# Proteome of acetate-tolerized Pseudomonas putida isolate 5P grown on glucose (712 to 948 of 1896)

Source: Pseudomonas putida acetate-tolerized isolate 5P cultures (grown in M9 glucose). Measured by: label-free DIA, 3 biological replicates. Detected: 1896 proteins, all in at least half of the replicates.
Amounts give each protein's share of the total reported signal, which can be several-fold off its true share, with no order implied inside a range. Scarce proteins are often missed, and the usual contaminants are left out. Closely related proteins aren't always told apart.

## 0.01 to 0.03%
acoA (Acetoin dehydrogenase, alpha subunit) [Q88QD9]; ahpF (Alkyl hydroperoxide reductase subunit F) [P0A155]; algC (Phosphomannomutase/phosphoglucomutase) [Q88C93]; amgK (N-acetylmuramate/N-acetylglucosamine kinase) [Q88QT3]; apt (Adenine phosphoribosyltransferase) [Q88F33]; argA (Amino-acid acetyltransferase) [P0A0Z9]; argC2 (N-acetyl-gamma-glutamyl-phosphate reductase 2) [P59308]; aruG (Arginine N-succinyltransferase) [Q88EI3]; astD (N-succinylglutamate 5-semialdehyde dehydrogenase) [Q88EI4]; betA (Oxygen-dependent choline dehydrogenase) [Q88CW6]; betB (Betaine aldehyde dehydrogenase) [Q88CW7]; bioD (ATP-dependent dethiobiotin synthetase BioD) [Q88QW8]; cadA-2 (Cadmium translocating P-type ATPase) [Q88CP1]; catA (Catechol 1,2-dioxygenase) [Q88GK8]; ccoN-1 (Cytochrome c oxidase, cbb3-type, subunit I) [Q88F49].
cheB1 (Protein-glutamate methylesterase/protein-glutamine glutaminase of group 1 operon) [Q88EW5]; cheV-3 (Chemotaxis protein CheV) [Q88ER0]; cmpX (CmpX protein) [Q88L48]; coaBC (Phosphopantothenoylcysteine decarboxylase/phosphopantothenate--cysteine ligase) [Q88C96]; cobL (Precorrin-6Y C5,15-methyltransferase (Decarboxylating)) [Q88DJ5]; copA (Copper resistance protein A) [Q88C03]; copB (Copper resistance protein B) [Q88C04]; cspA-1 (Cold shock protein CspA) [Q88MP8]; csrA (Translational regulator CsrA) [Q88G93]; cti (Esterified fatty acid cis/trans isomerase) [Q88KB4]; cumA (Multicopper oxidase) [Q88P19]; cysH (Phosphoadenosine phosphosulfate reductase) [Q88KG2]; dapE (Succinyl-diaminopimelate desuccinylase) [Q88MP5]; dctA (C4-dicarboxylate transport protein) [Q88NL9]; def1 (Peptide deformylase 1) [Q88RR1].
dnaB (Replicative DNA helicase) [Q88DF2]; elbB (Enhancing lycopene biosynthesis protein 2) [Q88CG1]; era (GTPase Era) [Q88MY4]; fabZ (3-hydroxyacyl-[acyl-carrier-protein] dehydratase FabZ) [Q88MG9]; fmt (Methionyl-tRNA formyltransferase) [Q88RR2]; fruB (Phosphotransferase system, fructose-specific EI/HPr/EIIA components) [Q88PQ5]; fumC-1 (Fumarate hydratase class II) [Q88PA6]; fusB (Elongation factor G 2) [Q88FI4]; gacA (DNA-binding response regulator GacA) [Q88FJ6]; gcvT (Aminomethyltransferase) [Q88CI7]; glgP (Alpha-1,4 glucan phosphorylase) [Q88CY8]; glnD (Bifunctional uridylyltransferase/uridylyl-removing enzyme) [Q88MI2]; glpK (Glycerol kinase) [Q88NX8]; glxR (2-hydroxy-3-oxopropionate reductase) [Q88F01]; gor (Glutathione reductase) [Q88GA5].
greA (Transcription elongation factor GreA) [Q88DU7]; gshB (Glutathione synthetase) [Q88D35]; hemF (Oxygen-dependent coproporphyrinogen-III oxidase) [Q88RQ6]; hexR (HTH-type transcriptional regulator HexR) [Q88P32]; hflX (GTPase HflX) [Q88DD4]; hisF (Imidazole glycerol phosphate synthase subunit HisF) [Q88R41]; hisH (Imidazole glycerol phosphate synthase subunit HisH) [Q88R44]; hprA (Glycerate dehydrogenase) [Q88PT6]; hsdR (Type I restriction-modification system, R subunit) [Q88DS9]; ilvA-2 (L-threonine dehydratase) [Q88CN1]; infA (Translation initiation factor IF-1) [P65117]; kdsA1 (2-dehydro-3-deoxyphosphooctonate aldolase 1) [Q88MG0]; lipB (Octanoyltransferase) [Q88DM4]; lpxA (Acyl-[acyl-carrier-protein]--UDP-N-acetylglucosamine O-acyltransferase) [Q88MG8]; lysA-1 (Diaminopimelate decarboxylase) [Q88L58].
malQ (4-alpha-glucanotransferase) [Q88FN7]; metN1 (Methionine import ATP-binding protein MetN 1) [Q88RL5]; metXS (Homoserine O-succinyltransferase) [Q88CT3]; mioC (MioC protein) [Q88E40]; mmsB (3-hydroxyisobutyrate dehydrogenase) [Q88E02]; mnmA (tRNA-specific 2-thiouridylase MnmA) [Q88FR9]; mqo3 (Probable malate:quinone oxidoreductase 3) [Q88IS4]; mreC (Rod shape determining protein MreC) [Q88PB6]; msbA (ATP-dependent lipid A-core flippase) [Q88D92]; mscL (Large-conductance mechanosensitive channel) [Q88E23]; murD (UDP-N-acetylmuramoylalanine--D-glutamate ligase) [Q88N78]; mvaB (Hydroxymethylglutaryl-CoA lyase) [Q88H25]; nadB (L-aspartate oxidase) [Q88MZ2]; nadK (NAD kinase) [Q88LC3]; nagZ (Beta-hexosaminidase) [Q88KZ4].
ndh (NADH dehydrogenase) [Q88Q70]; ntrC (Two-component response regulator NtrC) [Q88CY1]; nudE (ADP compound hydrolase) [Q88R74]; ohr (Organic hydroperoxide resistance protein) [Q88LR9]; pcnB (Poly(A) polymerase I) [Q88DX1]; pdxH (Pyridoxine/pyridoxamine 5'-phosphate oxidase) [Q88NS5]; pdxJ (Pyridoxine 5'-phosphate synthase) [Q88MY2]; pepP (Aminopeptidase P II) [Q88CI1]; pet18 (Aminopyrimidine aminohydrolase) [Q88I17]; phoP (Transcriptional regulatory protein PhoP) [Q88NM1]; pip (Proline iminopeptidase) [Q88D01]; pntB (NAD(P) transhydrogenase subunit beta) [Q88RH4]; ppc (Phosphoenolpyruvate carboxylase) [Q88MR4]; PP_0112 (ABC transporter, periplasmic binding protein, putative) [Q88RL7]; PP_0165 (GGDEF domain protein) [Q88RG5].
PP_0166 (HlyD family secretion protein) [Q88RG4]; PP_0173 (Transcriptional factor-related protein) [Q88RF7]; PP_0183 (Glutathione S-transferase family protein) [Q88RE7]; PP_0188 (Uroporphyrin-III C-methyltransferase, putative) [Q88RE3]; PP_0202 (CBS domain protein) [Q88RD0]; PP_0203 (Tabtoxinine-beta-lactam limiting dipeptidase, putative) [Q88RC9]; PP_0259 (Hydrolase, haloacid dehalogenase-like family) [Q88R75]; PP_0370 (Acyl-CoA dehydrogenase family protein) [Q88QW4]; PP_0382 (Carbon-nitrogen hydrolase family protein) [Q88QV2]; PP_0395 (Type IV piliation protein) [Q88QU1]; PP_0396 (UPF0229 protein PP_0396) [P59351]; PP_0428 (HIT family protein) [Q88QR0]; PP_0574 (DNA-binding response regulator, LuxR family) [Q88QC0]; PP_0591 (Adenine deaminase) [Q88QA3]; PP_0640 (ATPase AAA-type core domain-containing protein) [Q88Q58].
PP_0657 (Amino acid ABC transporter, periplasmic amino acid-binding protein, putative) [Q88Q41]; PP_0711 (Hydrolase, isochorismatase family) [Q88PY7]; PP_0756 (Phospholipid/glycerol acyltransferase domain-containing protein) [Q88PU2]; PP_0759 (Peptidase M48 domain-containing protein) [Q88PT9]; PP_0806 (Surface adhesion protein, putative) [Q88PP2]; PP_0852 (Transcriptional regulator, Cro/CI family) [Q88PJ8]; PP_0888 (Response regulator) [Q88PG2]; PP_0949 (Nucleotide-binding protein PP_0949) [Q88PA1]; PP_0956 (Phosphatase, YrbI family) [Q88P96]; PP_0982 (Lipopolysaccharide export system permease protein LptF) [Q88P71]; PP_0998 (DUF5064 domain-containing protein) [Q88P55]; PP_1060 (Glutamate synthase, large subunit, putative) [Q88NZ3]; PP_1066 (Sigma-54 dependent response regulator) [Q88NY7]; PP_1078 (ABC transporter, ATP-binding protein, putative) [Q88NX5]; PP_1098 (ATP-binding protein, Mrp/Nbp35 family) [Q88NV6].
PP_1134 (FAD-dependent protein C-terminal domain-containing protein) [Q88NS1]; PP_1236 (Glycine cleavage system transcriptional repressor, putative) [Q88NH3]; PP_1309 (Z-ring associated protein G) [Q88NA3]; PP_1314 (Oxidoreductase, aldo/keto reductase family) [Q88N98]; PP_1347 (Glutathione S-transferase family protein) [Q88N68]; PP_1348 (MutT/nudix family protein/thiamine-phosphate pyrophosphorylase, putative) [Q88N67]; PP_1423 (tRNA-modifying protein YgfZ) [Q88MZ5]; PP_1476 (YaeQ family protein) [Q88MU2]; PP_1481 (Betaine aldehyde dehydrogenase, putative) [Q88MT7]; PP_1494 (Response regulator/GGDEF domain protein) [Q88MS4]; PP_1598 (Zinc metalloprotease) [Q88MH3]; PP_1668 (DnaA family protein) [Q88MA6]; PP_1789 (Hydrolase, haloacid dehalogenase-like family) [Q88LY7]; PP_1790 (Acylneuraminate cytidylyltransferase, putative) [Q88LY6]; PP_1816 (Alcohol dehydrogenase, zinc-containing) [Q88LW1].
PP_1826 (Hydrolase, isochorismatase family) [Q88LV1]; PP_1895 (ABC transporter, ATP-binding protein) [Q88LN4]; PP_1983 (Sensory box protein) [Q88LF0]; PP_1992 (Semialdehyde dehydrogenase family protein) [Q88LE2]; PP_2037 (Aldolase, putative) [Q88L98]; PP_2081 (Putative phosphoenolpyruvate synthase regulatory protein) [Q88L54]; PP_2132 (Universal stress protein) [Q88L05]; PP_2144 (Transcriptional regulator, TetR family) [Q88KZ5]; PP_2182 (ProQ/FinO domain-containing protein) [Q88KV7]; PP_2238 (Peptidase, M24 family protein) [Q88KQ2]; PP_2292 (Uncharacterized protein) [Q88KJ8]; PP_2331 (Inactive transglutaminase fused to 7 transmembrane helices) [Q88KF9]; PP_2355 (Response regulator) [Q88KD5]; PP_2364 (Peptidase M14 domain-containing protein) [Q88KC6]; PP_2487 (Aldehyde dehydrogenase family protein) [Q88K06].
PP_2867 (Pyridine nucleotide-disulphide oxidoreductase family protein) [Q88IY2]; PP_2933 (Glutathione S-transferase family protein) [Q88IR6]; PP_2936 (ABC transporter, ATP-binding protein) [Q88IR3]; PP_2947 (Transcriptional regulator MvaT, P16 subunit, putative) [Q88IQ2]; PP_3127 (Exopolysaccharide transport protein, putative) [Q88I74]; PP_3234 (Heat shock protein, HSP20 family) [Q88HW9]; PP_3288 (Universal stress protein family) [Q88HR5]; PP_3415 (Transcriptional regulator, LacI family) [Q88HE5]; PP_3530 (S-ureidoglycine aminohydrolase) [Q88H35]; PP_3547 (Oxidoreductase, short chain dehydrogenase/reductase family) [Q88H18]; PP_3558 (Amino acid transporter, periplasmic amino acid-binding protein, putative) [Q88H07]; PP_3699 (Uncharacterized protein) [Q88GM2]; PP_3706 (ATP-grasp fold RimK-type domain-containing protein) [Q88GL5]; PP_3707 (DUF6602 domain-containing protein) [Q88GL4]; PP_3765 (Transcriptional regulator MvaT, P16 subunit, putative) [Q88GF9].
PP_3768 (Shikimate 5-dehydrogenase/quinate 5-dehydrogenase family protein) [Q88GF6]; PP_3904 (Uncharacterized protein) [Q88G22]; PP_3922 (SohB protein, peptidase U7 family) [Q88G04]; PP_3957 (Choline/carnitine/betaine transporter family protein) [Q88FX0]; PP_4017 (JmjC domain-containing protein) [Q88FR6]; PP_4054 (DUF2934 domain-containing protein) [Q88FN5]; PP_4104 (Glutathione S-transferase family protein) [Q88FJ1]; PP_4147 (Peptide ABC transporter, periplamic peptide-binding protein) [Q88FF0]; PP_4223 (Diaminobutyrate-2-oxoglutarate transaminase) [Q88F75]; PP_4260 (FixH family protein) [Q88F39]; PP_4268 (Nucleoid-associated protein PP_4268) [Q88F31]; PP_4277 (Transcriptional regulator, GntR family) [Q88F22]; PP_4421 (Aminotransferase, class III) [Q88EN3]; PP_4517 (YecA family protein) [Q88EE8]; PP_4563 (S1 motif domain-containing protein) [Q88EA3].
PP_4570 (Aspartyl/asparaginy/proline hydroxylase domain-containing protein) [Q88E96]; PP_4575 (Urea amidolyase-related protein) [Q88E91]; PP_4588 (Nitroreductase family protein) [Q88E78]; PP_4639 (CobW/P47K family protein) [Q88E29]; PP_4642 (Cyclic diguanosine monophosphate-binding protein) [Q88E26]; PP_4682 (Lipoprotein, putative) [Q88DY6]; PP_4704 (DUF748 domain-containing protein) [Q88DW4]; PP_4720 (RNA binding protein) [Q88DU9]; PP_4766 (ATP-dependent RNA helicase, DEAD box family) [Q88DQ7]; PP_4819 (Zinc finger/thioredoxin putative domain-containing protein) [Q88DK6]; PP_4849 (DnaK protein, putative) [Q88DH6]; PP_4867 (Branched-chain amino acid ABC transporter, periplasmic amino acid-binding protein) [Q88DF8]; PP_4910 (Histidine kinase) [Q88DB7]; PP_4919 (MutT/nudix family protein) [Q88DA8]; PP_4937 (Toluene tolerance protein) [Q88D90].
PP_4959 (Sensory box protein/response regulator) [Q88D68]; PP_4969 (DUF1090 domain-containing protein) [Q88D58]; PP_5055 (Rhodanese domain protein) [Q88CX5]; PP_5084 (Penicillin-binding protein) [Q88CU6]; PP_5127 (Ribosomal RNA large subunit methyltransferase I) [Q88CQ3]; PP_5182 (Aminotransferase, class III) [Q88CJ8]; PP_5201 (UPF0149 protein PP_5201) [Q88CI0]; PP_5232 (Transcriptional regulator SutA RNAP-binding domain-containing protein) [Q88CE9]; PP_5311 (Signal transduction protein) [Q88C72]; PP_5378 (Cytochrome c family protein) [Q88C05]; PP_5392 (Beta-propeller fold lactonase family protein) [Q88BZ1]; pqqC (Pyrroloquinoline-quinone synthase) [Q88QV6]; ptxS (HTH-type transcriptional regulator PtxS) [Q88HH7]; purN (Phosphoribosylglycinamide formyltransferase) [Q88MB0]; pyrR (Transcriptional regulator PyrR) [Q88D31].
queA (S-adenosylmethionine:tRNA ribosyltransferase-isomerase) [Q88PL8]; radA (DNA repair protein radA) [Q88E24]; rbfA (Ribosome-binding factor A) [Q88DV8]; ribA (GTP cyclohydrolase-2) [Q88QH1]; rnk (Nucleoside diphosphate kinase regulator) [Q88CF8]; rpiA (Ribose-5-phosphate isomerase A) [Q88CN0]; rpmD (Large ribosomal subunit protein uL30) [Q88QL7]; rpoZ (DNA-directed RNA polymerase subunit omega) [Q88C82]; rsfS (Ribosomal silencing factor RsfS) [Q88DL6]; rsmH (Ribosomal RNA small subunit methyltransferase H) [Q88N84]; secF (Protein-export membrane protein SecF) [Q88PL4]; selA (L-seryl-tRNA(Sec) selenium transferase) [Q88QJ8]; selB (Selenocysteine-specific translation elongation factor) [Q88QJ7]; ssb (Single-stranded DNA-binding protein) [Q88QK5]; thrB (Homoserine kinase) [Q88RK8].
tolQ (Biopolymer transport protein TolQ) [Q88NI8]; tpiA (Triosephosphate isomerase) [Q88DV4]; trmA (tRNA/tmRNA (uracil-C(5))-methyltransferase) [Q88E14]; trpG (Anthranilate synthase, component II) [Q88QR8]; trx-1 (Thioredoxin) [Q88QI2]; ttg2A (Toluene tolerance ABC efflux transporter, ATP-binding protein) [Q88P94]; ttg2C (Toluene tolerance ABC transporter, periplasmic substrate-binding protein) [Q88P92]; ttg2D (Toluene-tolerance protein) [Q88P91]; uvrB (UvrABC system protein B) [Q88LF9]; vacJ (VacJ lipoprotein) [Q88KX6]; xthA (Exodeoxyribonuclease III) [Q88IV9]; zapE (Cell division protein ZapE) [Q88NA0].